Title: Macaca mulatta SIAE Sialate O-acetylesterase

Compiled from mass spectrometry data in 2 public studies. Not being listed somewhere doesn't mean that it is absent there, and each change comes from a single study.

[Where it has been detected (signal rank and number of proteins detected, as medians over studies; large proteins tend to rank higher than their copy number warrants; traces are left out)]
• thyroid gland	rank 710 of 5000 (1 study)
• cerebrospinal fluid	rank 350 of 750 (1 study)
• adrenal gland	rank 1400 of 7100 (1 study)
• pituitary gland	rank 1500 of 7200 (1 study)
• kidney	rank 1600 of 5900 (1 study)
• hypothalamus	rank 1900 of 6100 (1 study)
• frontal pole	rank 2300 of 6000 (1 study)
• cecum	rank 2500 of 6500 (1 study)
• supramarginal gyrus	rank 2500 of 6200 (1 study)
• superior temporal gyrus	rank 2700 of 6000 (1 study)
• fallopian tube	rank 3000 of 6400 (1 study)
• heart	rank 2300 of 3300 (1 study)
• pancreas	rank 3000 of 5300 (1 study)
• thymus	rank 3400 of 6800 (1 study)
• ovary	rank 2800 of 4400 (1 study)
• hippocampus	rank 3300 of 5800 (1 study)
• ileocecum	rank 3600 of 5300 (1 study)
• spleen	rank 3900 of 6400 (1 study)